Caenorhabditis elegans mtm-5, Myotubularin-related protein 5

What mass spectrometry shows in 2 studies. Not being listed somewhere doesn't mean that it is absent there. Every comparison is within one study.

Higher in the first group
day 6 vs day 0, wild type [insoluble protein aggregates from Caenorhabditis elegans]: 1.6-fold (n=3)

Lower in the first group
tif-1A RNAi vs control RNAi at adult day 12 [whole adult Caenorhabditis elegans worms fed E. coli HT115]: 2.5-fold (n=5)
ncl-1 RNAi vs control RNAi at adult day 12 [whole adult Caenorhabditis elegans worms fed E. coli HT115]: 1.6-fold (n=5)
adult day 12 vs adult day 2, both control RNAi [whole adult Caenorhabditis elegans worms fed E. coli HT115]: 2.2-fold (n=5)